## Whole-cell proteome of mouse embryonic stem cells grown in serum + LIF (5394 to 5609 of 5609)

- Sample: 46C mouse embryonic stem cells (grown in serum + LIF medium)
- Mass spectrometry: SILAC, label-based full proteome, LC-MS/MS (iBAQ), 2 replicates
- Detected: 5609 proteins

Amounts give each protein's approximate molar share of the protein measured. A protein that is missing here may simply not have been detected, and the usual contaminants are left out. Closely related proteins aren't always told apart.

Gene,Accession,Amount (ppm),Detected in
Tex14,Q7M6U3,0.7,2/2
Satb1,Q60611,0.7,2/2
Fmnl2,A2APV2,0.69,2/2
Plekhm1,Q7TSI1,0.69,2/2
Wdr7,Q920I9,0.69,2/2
Sipa1l1,Q8C0T5,0.69,2/2
Derpc,P0CG14,0.69,2/2
Hunk,O88866,0.68,2/2
Def8,Q99J78,0.68,2/2
Lrp6,O88572,0.68,2/2
Cep128,Q8BI22,0.68,2/2
Bcr,Q6PAJ1,0.67,2/2
Ccnd1,P25322,0.67,2/2
Man1b1,A2AJ15,0.67,1/2
Nptx2,O70340,0.67,2/2
Galnt7,Q80VA0,0.67,2/2
Efr3a,Q8BG67,0.67,2/2
Tchp,Q3TVW5,0.67,1/2
Fnip1,Q68FD7,0.67,2/2
Sclt1,G5E861,0.67,2/2
Dhx57,Q6P5D3,0.67,2/2
Tmc6,Q7TN60,0.67,2/2
Dcaf12,Q8BGZ3,0.66,1/2
Hdac5,Q9Z2V6,0.66,2/2
Hcfc2,Q9D968,0.66,2/2
Med26,Q7TN02,0.66,1/2
Prr12,E9PYL2,0.66,1/2
Jmjd7,P0C872,0.65,2/2
Ptpn21,Q62136,0.64,2/2
Mib1,Q80SY4,0.64,2/2
Taok3,Q8BYC6,0.64,2/2
Tubgcp5,Q8BKN5,0.64,2/2
Camk2d,Q6PHZ2,0.63,2/2
Twnk,Q8CIW5,0.63,2/2
Dock4,P59764,0.62,2/2
Ap5z1,Q3U829,0.62,2/2
Slc6a8,Q8VBW1,0.62,2/2
Lpin3,Q99PI4,0.62,2/2
Stat4,P42228,0.62,2/2
Exo1,Q9QZ11,0.62,2/2
Mtmr10,Q7TPM9,0.62,2/2
Bdh2,Q8JZV9,0.62,1/2
Acsl6,Q91WC3,0.61,2/2
Fbxl12,Q9EPX5,0.61,2/2
Mon1b,Q8BMQ8,0.59,2/2
Nexn,Q7TPW1,0.59,1/2
Smc1b,Q920F6,0.59,2/2
Sorbs1,Q62417,0.58,2/2
Ttc3,O88196,0.58,1/2
Ift57,Q8BXG3,0.58,2/2
Usp22,Q5DU02,0.58,1/2
Rel,P15307,0.57,2/2
Mtnap1,Q6PIX9,0.57,2/2
Nphp3,Q7TNH6,0.57,2/2
Nodal,P43021,0.56,2/2
Stau2,Q8CJ67,0.56,2/2
Rfx2,P48379,0.56,2/2
Ttc9c,Q810A3,0.55,1/2
Ankrd27,Q3UMR0,0.55,2/2
Neurl4,Q5NCX5,0.55,2/2
Fgd6,Q69ZL1,0.55,2/2
Ext2,P70428,0.55,1/2
Neu3,Q9JMH7,0.54,2/2
Pex16,Q91XC9,0.54,1/2
Maml1,Q6T264,0.53,2/2
Sh3pxd2a,O89032,0.53,2/2
Hps6,Q8BLY7,0.53,2/2
Zfyve19,Q9DAZ9,0.53,1/2
Adipor1,Q91VH1,0.53,2/2
Kif1a,P33173,0.53,2/2
Klhl24,Q8BRG6,0.53,2/2
Xylt2,Q9EPL0,0.52,2/2
Ift70a1/Ift70b/Ift70a2,Q99J38,0.52,2/2
Pde1b/Pde1a/Pde1c,Q01065,0.52,1/2
Slfn9,B1ARD6,0.51,2/2
Fcho1,Q8K285,0.51,2/2
Osbpl10,S4R1M9,0.51,2/2
Lifr,P42703,0.51,2/2
Tenm3,Q9WTS6,0.5,2/2
Kbtbd11,Q8BNW9,0.5,2/2
Dedd,Q9Z1L3,0.5,2/2
Fndc3b,Q6NWW9,0.48,2/2
Znf513,Q6PD29,0.48,2/2
Rtel1,Q0VGM9,0.48,2/2
Faap100,A2ACJ2,0.48,2/2
Sipa1l3,G3X9J0,0.47,2/2
Bmp2k,Q91Z96,0.47,1/2
Osbpl3,Q9DBS9,0.47,2/2
Camkk2,Q8C078,0.47,1/2
Piezo1,E2JF22,0.47,2/2
Amotl2,Q8K371,0.47,2/2
Taf4b,G5E8Z2,0.47,2/2
Schip1/Iqcj-Schip1,P0DPB4,0.46,1/2
Krit1,Q6S5J6,0.46,2/2
Ralgapa2,A3KGS3,0.46,1/2
Bltp2,Q5SYL3,0.46,2/2
Acacb,E9Q4Z2,0.46,1/2
Wwc1,Q5SXA9,0.46,2/2
Cbx8,Q9QXV1,0.45,2/2
Dgkz,Q80UP3,0.45,1/2
Cep95,Q8BVV7,0.44,2/2
Znf704,Q9ERQ3,0.44,1/2
Pms2,P54279,0.44,2/2
Znf385a,Q8VD12,0.44,2/2
Gba2,Q69ZF3,0.43,1/2
Dmxl1,Q6PNC0,0.43,2/2
Taf3,Q5HZG4,0.43,2/2
Zxdc,Q8C8V1,0.43,2/2
Dnajc16,Q80TN4,0.43,2/2
Peak1,Q69Z38,0.42,2/2
Gpsm1/Gpsm2,Q6IR34,0.42,2/2
Mtcl3,Q6NZL0,0.42,2/2
Epc1,Q8C9X6,0.42,2/2
Trpc4ap,Q9JLV2,0.41,2/2
Ippk,Q6P1C1,0.41,1/2
Smyd4,Q8BTK5,0.41,1/2
Vangl2,Q91ZD4,0.4,2/2
Hspa12a,Q8K0U4,0.4,2/2
Rps6ka4,Q9Z2B9,0.4,2/2
Obi1,Q8K2Y0,0.4,2/2
Pxdn,Q3UQ28,0.39,2/2
Otud5,Q3U2S4,0.39,1/2
Fut11,Q8BHC9,0.39,2/2
Rap1gap2,Q5SVL6,0.38,2/2
Asap2,Q7SIG6,0.38,2/2
Xpo6,Q924Z6,0.37,2/2
Asxl1,P59598,0.37,2/2
Katnal1,Q8K0T4,0.36,1/2
Cdt1,Q8R4E9,0.36,1/2
Dock5,B2RY04,0.35,2/2
Cntrl,A2AL36,0.35,2/2
Casz1,Q9CWL2,0.35,2/2
Map3k5,O35099,0.34,2/2
Rb1,P13405,0.34,2/2
Sash1,P59808,0.34,1/2
Cgnl1,Q6AW69,0.33,2/2
Cep170b,Q80U49,0.33,2/2
Plekhh1,Q80TI1,0.33,2/2
Sigirr,Q9JLZ8,0.33,1/2
Dock9,Q8BIK4,0.33,2/2
Trip6,Q9Z1Y4,0.32,1/2
Mapk8ip3,Q9ESN9,0.32,2/2
Znf668,Q8K2R5,0.31,2/2
Tmem131,O70472,0.31,1/2
Rexo1,Q7TT28,0.31,2/2
Atp8a1,P70704,0.31,2/2
Itpkc,Q7TS72,0.31,1/2
Shoc2,O88520,0.31,1/2
Rc3h1/Rc3h2,Q4VGL6,0.29,2/2
Myh7b,A2AQP0,0.29,2/2
Kmt2a,P55200,0.29,2/2
Smarcc2,Q6PDG5,0.29,2/2
Lcp1,Q61233,0.28,2/2
Zdhhc5/Zdhhc8,Q8VDZ4,0.28,2/2
Farp1,F8VPU2,0.28,1/2
Phldb1,Q6PDH0,0.27,2/2
Evi5,P97366,0.27,1/2
Syn1,O88935,0.26,1/2
G2e3,Q5RJY2,0.26,1/2
Znf518a,B2RRF6,0.26,2/2
Cep290,Q6A078,0.25,2/2
Rreb1,Q3UH06,0.24,1/2
Eif2ak4,Q9QZ05,0.24,2/2
Cep350,E9Q309,0.23,2/2
Chd9,Q8BYH8,0.23,2/2
Irak3,Q8K4B2,0.23,2/2
Sik2,Q8CFH6,0.23,1/2
Rab11fip5,Q8R361,0.23,2/2
Gprasp2,Q8BUY8,0.22,2/2
Dennd2c,Q6P9P8,0.22,2/2
Usp40,Q8BWR4,0.22,2/2
Pank1,Q8K4K6,0.21,2/2
Zswim8,Q3UHH1,0.21,2/2
Eif2ak1,Q9Z2R9,0.2,1/2
Peg3,Q3URU2,0.2,2/2
Tnrc6c,Q3UHC0,0.2,2/2
Dennd2a,Q8C4S8,0.19,1/2
Stk25,Q9Z2W1,0.19,2/2
Mdm4,O35618,0.19,2/2
Kalrn,A2CG49,0.19,2/2
Dnttip1,Q99LB0,0.18,1/2
B4galnt4,Q766D5,0.18,2/2
Notch1,Q01705,0.18,1/2
Tasor2,Q5DTT3,0.18,2/2
Vps13b,Q80TY5,0.18,2/2
Nsmaf,O35242,0.18,2/2
Myo9a,Q8C170,0.18,2/2
Coq8a,Q60936,0.18,1/2
Spn,P15702,0.18,1/2
Trio,Q0KL02,0.17,2/2
Ptpn13,Q64512,0.17,2/2
Phf11,A6H5X4,0.16,1/2
Jak1,P52332,0.16,2/2
Fam83h,Q148V8,0.15,1/2
Cramp1,Q6PG95,0.14,2/2
Il6st,Q00560,0.14,1/2
Mpnd,Q3TV65,0.14,1/2
Sacs,Q9JLC8,0.14,2/2
Atp2c1,Q80XR2,0.13,1/2
Apc,Q61315,0.13,2/2
Wdfy3,Q6VNB8,0.13,2/2
Hps5,P59438,0.12,2/2
Dmwd,Q08274,0.12,2/2
Mast3/Mast4,Q3U214,0.12,2/2
Relb,Q04863,0.12,1/2
Ccp110,Q7TSH4,0.11,2/2
Fry,E9Q8I9,0.11,2/2
Tyro3,P55144,0.11,1/2
Dop1a,Q8BL99,0.11,2/2
Lrig2/Lrig3,Q52KR2,0.1,1/2
Col1a1,P11087,0.1,2/2
Arhgap23,Q69ZH9,0.1,1/2
Map7d2,A2AG50,0.1,1/2
Kat14,Q8CID0,0.099,1/2
Nbeal2,Q6ZQA0,0.075,2/2
Vill,Q91YD6,0.073,1/2